SM 18:0;O2

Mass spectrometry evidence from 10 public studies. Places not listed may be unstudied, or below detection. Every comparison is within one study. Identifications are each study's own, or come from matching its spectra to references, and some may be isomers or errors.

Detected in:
* liver (Mus musculus); 3 studies
* blood plasma (Homo sapiens); 1 study
* spinal cord (Mus musculus); 1 study
* epididymal adipose tissue (Mus musculus); 1 study
* cerebral cortex (Mus musculus); 1 study
* skeletal muscle (Mus musculus); 1 study
* entorhinal cortex (Mus musculus); 1 study
* primary visual cortex (Mus musculus); 1 study
* retina (Mus musculus); 1 study
* choroid/RPE (Mus musculus); 1 study
* liver (Rattus norvegicus); 1 study

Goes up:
* high fat diet vs low fat diet, both with vehicle — liver of adult male C57BL/6J mice — 1.8-fold (n=10)